SCO2625 Uncharacterized N-acetyltransferase SCO2625 in Streptomyces coelicolor

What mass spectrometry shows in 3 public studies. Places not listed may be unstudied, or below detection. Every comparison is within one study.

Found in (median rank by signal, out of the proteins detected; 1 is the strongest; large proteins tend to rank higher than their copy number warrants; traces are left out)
- cultured cells	#470 of 1800 (2 studies, 140 to 800)

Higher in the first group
- strain 2H1I vs wild type — Streptomyces coelicolor colonies grown on SFM agar — 8.4x (n=3)
- strain 9H1A vs wild type — Streptomyces coelicolor colonies grown on SFM agar — 14x (n=3)

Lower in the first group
- 65 h vs 33 h after inoculation (after vs before phosphate depletion) — mycelium of Streptomyces coelicolor M1152 from batch fermentations — 2.4x (n=3)
- strain 9H1B vs wild type — Streptomyces coelicolor colonies grown on SFM agar — 1.5x (n=3)